GH08978p (Dmel\CG10126) in Drosophila melanogaster [Q86PF4]

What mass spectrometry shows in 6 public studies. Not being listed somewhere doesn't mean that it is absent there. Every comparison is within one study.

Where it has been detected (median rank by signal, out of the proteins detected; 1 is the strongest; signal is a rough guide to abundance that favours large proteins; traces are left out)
- testis; rank 320 of 5700 (1 study)
- prepupa; rank 640 of 6900 (1 study)
- larva; rank 970 of 5000 (1 study)
- whole body; rank 1200 of 4300 (2 studies, 1100 to 1300)

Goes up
- POLγ exonuclease-deficient mtDNA mutator vs tamas wild-type control — fat body of third instar Drosophila melanogaster larvae — 3.6x (n=4)

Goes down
- P. entomophila infection (16 h) vs uninfected — dissected guts of adult female Drosophila melanogaster — 1.6x (n=5)